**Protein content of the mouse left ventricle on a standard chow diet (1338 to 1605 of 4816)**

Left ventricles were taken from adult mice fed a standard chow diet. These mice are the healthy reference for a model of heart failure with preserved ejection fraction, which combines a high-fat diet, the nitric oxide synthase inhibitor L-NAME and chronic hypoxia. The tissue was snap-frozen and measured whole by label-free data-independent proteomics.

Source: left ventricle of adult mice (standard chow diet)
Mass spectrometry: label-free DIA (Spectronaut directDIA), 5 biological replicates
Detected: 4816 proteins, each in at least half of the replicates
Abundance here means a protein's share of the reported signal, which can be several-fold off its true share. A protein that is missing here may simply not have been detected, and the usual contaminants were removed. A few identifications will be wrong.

1338. Fdxr NADPH:adrenodoxin oxidoreductase, mitochondrial [Q61578]	25 ppm
1339. Gsk3b Glycogen synthase kinase-3 beta [Q9WV60]	25 ppm
1340. Abcb4 Phosphatidylcholine translocator ABCB4 [P21440]	25 ppm, seen in 4 of 5
1341. Ctbp1 C-terminal-binding protein 1 [O88712]	25 ppm
1342. Actr3 Actin-related protein 3 [Q99JY9]	25 ppm
1343. Mgll Monoglyceride lipase [O35678]	25 ppm
1344. Utrn Utrophin [E9Q6R7]	25 ppm
1345. Rock1 Rho-associated protein kinase 1 [P70335]	25 ppm
1346. Rps12 Small ribosomal subunit protein eS12 [P63323]	25 ppm
1347. Parvb Beta-parvin [Q9ES46]	25 ppm
1348. Actr3b Actin-related protein 3B [Q641P0]	25 ppm
1349. Aldh1b1 Aldehyde dehydrogenase X, mitochondrial [Q9CZS1]	25 ppm
1350. Tmem256 Transmembrane protein 256 [Q5F285]	25 ppm
1351. Pi4k2a Phosphatidylinositol 4-kinase type 2-alpha [Q2TBE6]	25 ppm
1352. Ube2d3/Ube2d2 Ubiquitin-conjugating enzyme E2 D3 [P61079]	25 ppm
1353. Acaa1a 3-ketoacyl-CoA thiolase A, peroxisomal [Q921H8]	25 ppm
1354. Nherf2 Na(+)/H(+) exchange regulatory cofactor NHE-RF [A0A0R4IZX2]	25 ppm
1355. Atpsckmt ATP synthase subunit C lysine N-methyltransferase [Q9D1Z3]	25 ppm
1356. Msi2 RNA-binding protein Musashi homolog 2 [Q920Q6]	25 ppm
1357. Cdc37 Hsp90 co-chaperone Cdc37 [Q61081]	25 ppm
1358. Mrpl16 Large ribosomal subunit protein uL16m [Q99N93]	25 ppm
1359. Ap2m1 AP-2 complex subunit mu [P84091]	25 ppm
1360. Dhrs1 Dehydrogenase/reductase SDR family member 1 [Q99L04]	25 ppm
1361. Aimp2 Aminoacyl tRNA synthase complex-interacting multifunctional protein 2 [Q8R010]	25 ppm
1362. Nudc Nuclear migration protein nudC [O35685]	25 ppm
1363. Dhdh Trans-1,2-dihydrobenzene-1,2-diol dehydrogenase [Q9DBB8]	25 ppm
1364. Rab1a Ras-related protein Rab-1A [P62821]	25 ppm
1365. Mrpl45 Large ribosomal subunit protein mL45 [Q9D0Q7]	25 ppm
1366. Coro6 Coronin-6 [Q920M5]	25 ppm
1367. Fahd2a Oxaloacetate tautomerase Fahd2a, mitochondrial [Q3TC72]	25 ppm
1368. Tfg TFG protein [Q9Z1A1]	25 ppm
1369. Acot7 Cytosolic acyl coenzyme A thioester hydrolase [Q91V12]	25 ppm
1370. Blmh Bleomycin hydrolase [Q8R016]	25 ppm
1371. Galm Galactose mutarotase [Q8K157]	25 ppm
1372. Pnpt1 Polyribonucleotide nucleotidyltransferase 1, mitochondrial [Q8K1R3]	24 ppm
1373. Atp6v1b2 V-type proton ATPase subunit B, brain isoform [P62814]	24 ppm
1374. Hspa12a Heat shock 70 kDa protein 12A [Q8K0U4]	24 ppm
1375. Elavl1 ELAV-like protein 1 [P70372]	24 ppm
1376. Atad1 Outer mitochondrial transmembrane helix translocase [Q9D5T0]	24 ppm
1377. QNG1 Queuosine 5'-phosphate N-glycosylase/hydrolase [G3X8U3]	24 ppm
1378. Psme2 Proteasome activator complex subunit 2 [P97372]	24 ppm
1379. Fgf1 Fibroblast growth factor 1 [P61148]	24 ppm
1380. Ppp1r14c Protein phosphatase 1 regulatory subunit 14C [Q8R4S0]	24 ppm
1381. Cast Calpastatin [P51125]	24 ppm
1382. Kifc3 Kinesin-like protein [A0A1D5RLM0]	24 ppm, seen in 4 of 5
1383. Mrpl18 Large ribosomal subunit protein uL18m [Q9CQL5]	24 ppm
1384. Pm20d2 Xaa-Arg dipeptidase [A3KG59]	24 ppm
1385. Mvp Major vault protein [Q9EQK5]	24 ppm
1386. Arpp19 cAMP-regulated phosphoprotein 19 [P56212]	24 ppm
1387. Ide Insulin degrading enzyme [Q8CGB9]	24 ppm
1388. Serhl Serine hydrolase-like protein [Q9EPB5]	24 ppm
1389. Lbr Delta(14)-sterol reductase LBR [Q3U9G9]	24 ppm
1390. Acad11 Acyl-CoA dehydrogenase family member 11 [Q80XL6]	24 ppm
1391. Ezr Ezrin [P26040]	24 ppm
1392. Cmya5 Cardiomyopathy associated 5 [E9QLJ0]	24 ppm
1393. Rab5a Ras-related protein Rab-5A [Q9CQD1]	24 ppm
1394. Podxl Podocalyxin [Q9R0M4]	24 ppm
1395. Timm17b Mitochondrial import inner membrane translocase subunit Tim17-B [Q9Z0V7]	24 ppm
1396. Mtfr1l Mitochondrial fission regulator 1-like [Q9CWE0]	24 ppm
1397. Nit1 Deaminated glutathione amidase [Q8VDK1]	24 ppm
1398. Oplah 5-oxoprolinase [Q8K010]	24 ppm
1399. Nedd8 Ubiquitin-like protein NEDD8 [P29595]	24 ppm
1400. Chmp4b Charged multivesicular body protein 4b [Q9D8B3]	24 ppm
1401. Rpl3l Large ribosomal subunit protein uL3-like [E9PWZ3]	24 ppm
1402. Nudt7 Peroxisomal coenzyme A diphosphatase NUDT7 [Q99P30]	24 ppm
1403. Tmod2 Tropomodulin-2 [Q9JKK7]	24 ppm
1404. Ggct Gamma-glutamylcyclotransferase [Q9D7X8]	24 ppm
1405. Cryz Quinone oxidoreductase [P47199]	24 ppm
1406. Ighm Immunoglobulin heavy constant mu [P01872]	24 ppm
1407. Sh3bgrl3 SH3 domain-binding glutamic acid-rich-like protein 3 [Q91VW3]	24 ppm
1408. Grn Progranulin [P28798]	24 ppm
1409. Hsd17b8 (3R)-3-hydroxyacyl-CoA dehydrogenase [P50171]	24 ppm
1410. Q8WUR0 Protein C19orf12 homolog	24 ppm
1411. Bcs1l Mitochondrial chaperone BCS1 [Q9CZP5]	24 ppm
1412. Calu Calumenin [O35887]	23 ppm
1413. Ppp1r2 Protein phosphatase inhibitor 2 [Q9DCL8]	23 ppm
1414. Zyx Zyxin [Q62523]	23 ppm
1415. Septin2 Septin-2 [P42208]	23 ppm
1416. Serbp1 SERPINE1 mRNA-binding protein 1 [Q9CY58]	23 ppm
1417. Prelp Prolargin [Q9JK53]	23 ppm
1418. Tmx2 Thioredoxin-related transmembrane protein 2 [Q9D710]	23 ppm
1419. Sh3bp5 SH3 domain-binding protein 5 [Q9Z131]	23 ppm
1420. Serpine2 Glia-derived nexin [Q07235]	23 ppm
1421. Timm22 Translocase of inner mitochondrial membrane 22 [E9PXB9]	23 ppm
1422. Rab4a Ras-related protein Rab-4A [P56371]	23 ppm
1423. Mrps30 Large ribosomal subunit protein mL65 [Q9D0G0]	23 ppm
1424. Fn3k Fructosamine-3-kinase [Q9ER35]	23 ppm
1425. Wfs1 Wolframin [P56695]	23 ppm
1426. Cpne3 Copine-3 [Q8BT60]	23 ppm
1427. Cnbp CCHC-type zinc finger nucleic acid binding protein [P53996]	23 ppm
1428. Dnm2 Dynamin-2 [P39054]	23 ppm
1429. Eml1 Echinoderm microtubule-associated protein-like 1 [Q05BC3]	23 ppm
1430. Afdn Afadin [Q9QZQ1]	23 ppm
1431. Rpl36a Large ribosomal subunit protein eL42 [P83882]	23 ppm
1432. Cavin3 Caveolae-associated protein 3 [Q91VJ2]	23 ppm
1433. Itih4 Inter alpha-trypsin inhibitor, heavy chain 4 [A6X935]	23 ppm
1434. Gadd45gip1 Large ribosomal subunit protein mL64 [Q9CR59]	23 ppm
1435. Txnrd1 Thioredoxin reductase 1, cytoplasmic [Q9JMH6]	23 ppm
1436. Ap2b1 AP-2 complex subunit beta [Q9DBG3]	23 ppm
1437. Vars1 Valine--tRNA ligase [Q9Z1Q9]	23 ppm
1438. Plekha6 Pleckstrin homology domain-containing family A member 6 [Q7TQG1]	23 ppm
1439. Psmd2 26S proteasome non-ATPase regulatory subunit 2 [Q8VDM4]	23 ppm
1440. Dnaja4 DnaJ homolog subfamily A member 4 [Q9JMC3]	23 ppm
1441. Coq4 Ubiquinone biosynthesis protein COQ4 homolog, mitochondrial [Q8BGB8]	23 ppm
1442. Rras Ras-related protein R-Ras [P10833]	23 ppm
1443. Hnrnpm Heterogeneous nuclear ribonucleoprotein M [Q9D0E1]	23 ppm
1444. Acly ATP-citrate synthase [Q3V117]	23 ppm
1445. Mrpl58 Large ribosomal subunit protein mL62 [Q8R035]	23 ppm
1446. Arl8b ADP-ribosylation factor-like protein 8B [Q9CQW2]	23 ppm
1447. Bag6 Large proline-rich protein BAG6 [Q9Z1R2]	23 ppm
1448. Flad1 FAD synthase [Q8R123]	23 ppm
1449. Cse1l Exportin-2 [Q9ERK4]	23 ppm
1450. Hmgn2 Non-histone chromosomal protein HMG-17 [P09602]	23 ppm
1451. Mipep Mitochondrial intermediate peptidase [A6H611]	23 ppm
1452. Ppp3ca Protein phosphatase 3 catalytic subunit alpha [P63328]	23 ppm
1453. Rpl38 Large ribosomal subunit protein eL38 [Q9JJI8]	22 ppm
1454. Cp Ceruloplasmin [Q61147]	22 ppm
1455. Tango2 Transport and Golgi organization 2 homolog [P54797]	22 ppm
1456. Dpep1 Dipeptidase 1 [P31428]	22 ppm
1457. Slc12a7 Solute carrier family 12 member 7 [Q9WVL3]	22 ppm
1458. Mgst1 Microsomal glutathione S-transferase 1 [Q91VS7]	22 ppm
1459. Comt Catechol O-methyltransferase [O88587]	22 ppm
1460. Vps29 Vacuolar protein sorting-associated protein 29 [Q9QZ88]	22 ppm
1461. Myl4 Myosin, light polypeptide 4 [Q9CZ19]	22 ppm
1462. Snrpd3 Small nuclear ribonucleoprotein Sm D3 [P62320]	22 ppm
1463. Ddost Dolichyl-diphosphooligosaccharide--protein glycosyltransferase 48 kDa subunit [O54734]	22 ppm
1464. Etf1 Eukaryotic peptide chain release factor subunit 1 [Q8BWY3]	22 ppm
1465. Ubxn1 UBX domain-containing protein 1 [Q922Y1]	22 ppm
1466. Nlrx1 NLR family member X1 [Q3TL44]	22 ppm
1467. Cct2 T-complex protein 1 subunit beta [P80314]	22 ppm
1468. Tbcb Tubulin-folding cofactor B [Q9D1E6]	22 ppm
1469. Supv3l1 ATP-dependent RNA helicase SUPV3L1, mitochondrial [Q80YD1]	22 ppm
1470. Plaa Phospholipase A-2-activating protein [P27612]	22 ppm
1471. Lifr Leukemia inhibitory factor receptor [P42703]	22 ppm
1472. Dusp3 Dual specificity protein phosphatase 3 [Q9D7X3]	22 ppm
1473. Pdcd5 Programmed cell death protein 5 [P56812]	22 ppm
1474. Sars1 Serine--tRNA ligase, cytoplasmic [P26638]	22 ppm
1475. Fyco1 FYVE and coiled-coil domain-containing protein 1 [Q8VDC1]	22 ppm
1476. Hp Haptoglobin [Q61646]	22 ppm
1477. Mrps34 Small ribosomal subunit protein mS34 [Q9JIK9]	22 ppm
1478. Fahd1 Oxaloacetate tautomerase FAHD1, mitochondrial [Q8R0F8]	22 ppm
1479. Iscu Iron-sulfur cluster assembly enzyme ISCU [Q9D7P6]	22 ppm
1480. Add3 Gamma-adducin [Q9QYB5]	22 ppm
1481. H2ax Histone H2AX [P27661]	22 ppm
1482. Rab1b Ras-related protein Rab-1B [Q9D1G1]	22 ppm
1483. Mapk3 Mitogen-activated protein kinase 3 [Q63844]	22 ppm
1484. Clpb Mitochondrial disaggregase [Q60649]	22 ppm
1485. Trim54 Tripartite motif-containing protein 54 [Q9ERP3]	22 ppm
1486. Cavin2 Caveolae-associated protein 2 [Q63918]	22 ppm
1487. Sec23a Protein transport protein Sec23A [Q01405]	22 ppm
1488. Cygb Cytoglobin [Q9CX80]	22 ppm
1489. Gls Glutaminase kidney isoform, mitochondrial [D3Z7P3]	22 ppm
1490. Gsr Glutathione reductase, mitochondrial [P47791]	22 ppm
1491. Nars1 Asparagine--tRNA ligase, cytoplasmic [Q8BP47]	22 ppm
1492. Prkcsh Glucosidase 2 subunit beta [O08795]	22 ppm
1493. Gnb1 Guanine nucleotide-binding protein G(I)/G(S)/G(T) subunit beta-1 [P62874]	22 ppm
1494. Ca14 Carbonic anhydrase 14 [Q9WVT6]	22 ppm
1495. Hdhd5 Haloacid dehalogenase-like hydrolase domain-containing 5 [Q91WM2]	22 ppm
1496. Ppp3cb Serine/threonine-protein phosphatase 2B catalytic subunit beta isoform [P48453]	22 ppm
1497. Guf1 Translation factor Guf1, mitochondrial [Q8C3X4]	22 ppm
1498. Ptpn11 Tyrosine-protein phosphatase non-receptor type 11 [P35235]	22 ppm
1499. Bcap31 B-cell receptor-associated protein 31 [Q61335]	22 ppm
1500. Ighg1 Immunoglobulin heavy constant gamma 1 (G1m marker) [A0A075B5P4]	22 ppm
1501. Pafah1b2 Platelet-activating factor acetylhydrolase IB subunit alpha2 [Q61206]	22 ppm
1502. Chpt1 Cholinephosphotransferase 1 [Q8C025]	22 ppm
1503. Cul5 Cullin-5 [Q9D5V5]	21 ppm
1504. Dap3 Small ribosomal subunit protein mS29 [Q9ER88]	21 ppm
1505. Sox13 Transcription factor SOX-13 [Q04891]	21 ppm, seen in 4 of 5
1506. Hars1 Histidine--tRNA ligase, cytoplasmic [Q61035]	21 ppm
1507. Adamtsl5 ADAMTS-like 5 [D3Z689]	21 ppm
1508. Emd Emerin [O08579]	21 ppm
1509. Nap1l1 Nucleosome assembly protein 1-like 1 [P28656]	21 ppm
1510. Cox7a2l Cytochrome c oxidase subunit 7A2-like, mitochondrial [Q61387]	21 ppm
1511. Guk1 Guanylate kinase [Q64520]	21 ppm
1512. Pcbd2 4a-hydroxytetrahydrobiopterin dehydratase [A0A0R4J1R7]	21 ppm
1513. Cd59a CD59A glycoprotein [O55186]	21 ppm
1514. Mrpl39 Large ribosomal subunit protein mL39 [Q9JKF7]	21 ppm
1515. Osbp2 Oxysterol-binding protein 2 [Q5QNQ6]	21 ppm
1516. Mrps6 Small ribosomal subunit protein bS6m [P58064]	21 ppm
1517. Mrps5 Small ribosomal subunit protein uS5m [Q99N87]	21 ppm
1518. Yars2 Tyrosine--tRNA ligase, mitochondrial [Q8BYL4]	21 ppm
1519. Yars1 Tyrosine--tRNA ligase, cytoplasmic [Q91WQ3]	21 ppm
1520. Atp2a1 Sarcoplasmic/endoplasmic reticulum calcium ATPase 1 [Q8R429]	21 ppm
1521. Dek Protein DEK [Q7TNV0]	21 ppm
1522. Cav2 Caveolin-2 [Q9WVC3]	21 ppm
1523. Myadm Myeloid-associated differentiation marker [O35682]	21 ppm
1524. Csnk2a1 Casein kinase II subunit alpha [Q60737]	21 ppm
1525. Plin2 Perilipin-2 [P43883]	21 ppm
1526. RTRAF RNA transcription, translation and transport factor protein [Q9CQE8]	21 ppm
1527. Sgcb Beta-sarcoglycan [P82349]	21 ppm
1528. Srpk2 SRSF protein kinase 2 [O54781]	21 ppm
1529. Mrpl22 Large ribosomal subunit protein uL22m [Q8BU88]	21 ppm
1530. Tppp3 Tubulin polymerization-promoting protein family member 3 [Q9CRB6]	21 ppm
1531. Itga6 Integrin alpha-6 [Q61739]	21 ppm
1532. Mrps7 Small ribosomal subunit protein uS7m [Q80X85]	21 ppm
1533. Nagk N-acetyl-D-glucosamine kinase [Q9QZ08]	21 ppm
1534. Mrpl17 Large ribosomal subunit protein bL17m [Q9D8P4]	21 ppm
1535. Psmb4 Proteasome subunit beta type-4 [P99026]	21 ppm
1536. Flnb Filamin-B [Q80X90]	21 ppm
1537. Aldh3a2 Aldehyde dehydrogenase family 3 member A2 [P47740]	21 ppm
1538. Iah1 Isoamyl acetate-hydrolyzing esterase 1 homolog [Q9DB29]	21 ppm
1539. Mrpl55 Large ribosomal subunit protein mL55 [Q9CZ83]	20 ppm
1540. Kpna2 Importin subunit alpha-1 [P52293]	20 ppm
1541. Ufc1 Ubiquitin-fold modifier-conjugating enzyme 1 [Q9CR09]	20 ppm
1542. Mcam Cell surface glycoprotein MUC18 [Q8R2Y2]	20 ppm
1543. Dnajb6 DnaJ homolog subfamily B member 6 [O54946]	20 ppm
1544. Pank4 4'-phosphopantetheine phosphatase [Q80YV4]	20 ppm
1545. Txlna Alpha-taxilin [Q6PAM1]	20 ppm
1546. Psmd8 26S proteasome non-ATPase regulatory subunit 8 [Q9CX56]	20 ppm
1547. Ppp2r2a Serine/threonine-protein phosphatase 2A 55 kDa regulatory subunit B alpha isoform [Q6P1F6]	20 ppm
1548. Rbm3 RNA-binding protein 3 [O89086]	20 ppm
1549. Dysf Dysferlin [A0A0N4SUN3]	20 ppm
1550. Usp13 Ubiquitin carboxyl-terminal hydrolase 13 [Q5BKP2]	20 ppm
1551. Qrsl1 Glutamyl-tRNA(Gln) amidotransferase subunit A, mitochondrial [Q9CZN8]	20 ppm
1552. Lancl1 Glutathione S-transferase LANCL1 [O89112]	20 ppm
1553. Ddx1 ATP-dependent RNA helicase DDX1 [Q91VR5]	20 ppm
1554. Pls3 Plastin-3 [Q99K51]	20 ppm
1555. Dpysl2 Dihydropyrimidinase-related protein 2 [O08553]	20 ppm
1556. Vps26b Vacuolar protein sorting-associated protein 26B [Q8C0E2]	20 ppm
1557. Nfic Nuclear factor 1 C-type [P70255]	20 ppm
1558. Ssr1 Translocon-associated protein subunit alpha [Q9CY50]	20 ppm
1559. Csnk2b Casein kinase II subunit beta [P67871]	20 ppm
1560. Ufd1 Ubiquitin recognition factor in ER-associated degradation protein 1 [P70362]	20 ppm
1561. Hnrnpul2 Heterogeneous nuclear ribonucleoprotein U-like protein 2 [Q00PI9]	20 ppm
1562. Impa2 Inositol monophosphatase 2 [Q91UZ5]	20 ppm
1563. Mtdh Protein LYRIC [Q80WJ7]	20 ppm
1564. Vwa1 von Willebrand factor A domain-containing protein 1 [Q8R2Z5]	20 ppm
1565. Khsrp Far upstream element-binding protein 2 [Q3U0V1]	20 ppm
1566. Pcyt2 Ethanolamine-phosphate cytidylyltransferase [Q922E4]	20 ppm
1567. Mfap5 Microfibrillar-associated protein 5 [Q9QZJ6]	20 ppm
1568. Sorbs3 Vinexin [Q9R1Z8]	20 ppm
1569. Copa Coatomer subunit alpha [Q8CIE6]	20 ppm
1570. Ap2a2 AP-2 complex subunit alpha-2 [P17427]	20 ppm
1571. Cpped1 Serine/threonine-protein phosphatase CPPED1 [Q8BFS6]	20 ppm
1572. Hspa1b Heat shock 70 kDa protein 1B [P17879]	20 ppm
1573. Ap1b1 AP-1 complex subunit beta-1 [O35643]	20 ppm
1574. Clta Clathrin light chain [B1AWE0]	20 ppm
1575. Cyct Cytochrome c, testis-specific [P00015]	20 ppm
1576. Dctn1 Dynactin subunit 1 [O08788]	20 ppm
1577. Arpc2 Actin-related protein 2/3 complex subunit 2 [Q9CVB6]	20 ppm
1578. Mapre3 Microtubule-associated protein RP/EB family member 3 [Q6PER3]	20 ppm
1579. Capg Capping actin protein, gelsolin like [Q99LB4]	20 ppm
1580. Tars2 Threonine--tRNA ligase, mitochondrial [Q3UQ84]	20 ppm
1581. Snta1 Syntrophin, acidic 1 [A2AKD7]	20 ppm
1582. Prpf19 Pre-mRNA-processing factor 19 [Q99KP6]	20 ppm
1583. Cops2 COP9 signalosome complex subunit 2 [P61202]	20 ppm
1584. Atp2b1 Plasma membrane calcium-transporting ATPase 1 [G5E829]	20 ppm
1585. Crk Adapter molecule crk [Q64010]	20 ppm
1586. Mrpl13 Large ribosomal subunit protein uL13m [Q9D1P0]	19 ppm
1587. Cab39 Calcium-binding protein 39 [Q06138]	19 ppm
1588. Lsm3 U6 snRNA-associated Sm-like protein LSm3 [P62311]	19 ppm
1589. Ampd3 AMP deaminase 3 [O08739]	19 ppm
1590. Gcdh Glutaryl-CoA dehydrogenase, mitochondrial [Q60759]	19 ppm
1591. Lpp Lipoma-preferred partner homolog [Q8BFW7]	19 ppm
1592. Cct3 T-complex protein 1 subunit gamma [P80318]	19 ppm
1593. Ucp3 Putative mitochondrial transporter UCP3 [P56501]	19 ppm
1594. Ciapin1 Anamorsin [Q8WTY4]	19 ppm
1595. Igf2r Cation-independent mannose-6-phosphate receptor [Q07113]	19 ppm
1596. Pdcd6 Programmed cell death protein 6 [P12815]	19 ppm
1597. Pgrmc2 Membrane-associated progesterone receptor component 2 [Q80UU9]	19 ppm
1598. Prune1 Exopolyphosphatase PRUNE1 [Q8BIW1]	19 ppm
1599. Edf1 Endothelial differentiation-related factor 1 [Q9JMG1]	19 ppm
1600. Mypn Myopalladin [Q5DTJ9]	19 ppm
1601. Jph2 Junctophilin-2 [Q9ET78]	19 ppm
1602. Efhd2 EF hand domain containing 2 [Q8C845]	19 ppm
1603. Sdhaf2 Succinate dehydrogenase assembly factor 2, mitochondrial [Q8C6I2]	19 ppm
1604. Usp5 Ubiquitin carboxyl-terminal hydrolase 5 [P56399]	19 ppm
1605. Uchl1 Ubiquitin carboxyl-terminal hydrolase isozyme L1 [Q9R0P9]	19 ppm